## Homo sapiens ERMAP, Erythroid membrane-associated protein [Q96PL5]

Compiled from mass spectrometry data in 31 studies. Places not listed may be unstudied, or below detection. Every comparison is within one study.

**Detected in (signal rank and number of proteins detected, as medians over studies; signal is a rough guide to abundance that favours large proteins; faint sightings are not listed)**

blood	#100 of 3400 (1 study)
infected red blood cells (Plasmodium falciparum with Homo sapiens)	#160 of 1900 (1 study)
red blood cells	#350 of 690 (4 studies, 61 to 440)
bone marrow reticulocytes	#560 of 1700 (1 study)
vertebra bone marrow	#1200 of 5400 (1 study)
skull bone marrow	#1100 of 4300 (1 study)
temporal artery	#1300 of 4200 (1 study)
reticulocytes	#670 of 1200 (1 study)
pelvis bone marrow	#1800 of 5500 (1 study)
subcutaneous adipose tissue	#1600 of 3900 (1 study)
occipital artery	#1800 of 4200 (1 study)
pelvis	#3200 of 5400 (1 study)
H460 cells	#3600 of 6500 (1 study)
K562 cells	#3900 of 7500 (5 studies, 890 to 4900)
thoracic aorta	#3800 of 6800 (1 study)
skull	#3400 of 5100 (1 study)
iPSC-derived cardiomyocytes	#3900 of 6000 (1 study)
MEG-01 cells	#5000 of 7400 (1 study)

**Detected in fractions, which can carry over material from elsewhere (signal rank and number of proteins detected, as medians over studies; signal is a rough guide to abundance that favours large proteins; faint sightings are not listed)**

red blood cells, membranes	#92 of 1100 (1 study)
blood plasma, extracellular vesicles	#370 of 1400 (2 studies, 240 to 490)

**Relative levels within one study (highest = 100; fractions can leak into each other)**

stromal vascular fraction 100
K562 cells 100

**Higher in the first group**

human acute myeloid leukaemia cells | TGS1 knockdown vs control shRNA | 2.2× (n=3)
large extracellular vesicles isolated from blood plasma of healthy adults | 7 days storage vs immediate processing, citrate tube | 5.1× (n=3)
human bone marrow reticulocytes vs human circulating reticulocytes isolated from peripheral blood | bone marrow (immature) reticulocytes vs circulating reticulocytes | 2.4× (n=4)
FACS-sorted erythroid cells from in vitro differentiation of human CD34+ hematopoietic stem and progenitor cells | late basophilic stage vs proerythroblast/early basophilic stage | 1.5× (n=4)
human imBMEP-A immortalized bone marrow erythroid progenitor cells | day 7 vs day 0 of differentiation | 2× (n=8)
lysosomes isolated by Lyso-IP from human K562 CRISPRi cells (total lysosomal extract) | ATP6V1E1 knockdown vs non-targeting control | 2.4× (n=3)
human K562 chronic myeloid leukemia cells and their imatinib-resistant derivative ImR | imatinib vs untreated in K562 | 1.6× (n=4)
human K562 cells stably transduced with a lentiviral vector | LIN28A overexpression vs empty vector | 1.4× (n=3)
erythrocyte membrane vesicles extruded from ghosts of human donor erythrocytes | blood frozen at -80 °C for 21 days vs fresh, extruded vesicles | 2× (n=3)
PMA-differentiated human THP-1 macrophages | MVA infection (12 h) vs mock-infected (12 h) | 2.1× (n=2)
PMA-differentiated human THP-1 macrophages | MVA infection with cytosine arabinoside (12 h) vs mock-infected (12 h) | 1.9× (n=2)

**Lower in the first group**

adrenal gland tissue from children | adrenocortical tumour vs normal adrenal tissue | 1.9× (n=32)

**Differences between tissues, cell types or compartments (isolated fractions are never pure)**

Homo sapiens extracellular vesicles | adipocyte-fraction EVs vs stromal vascular fraction EVs | 2.8× lower (n=11)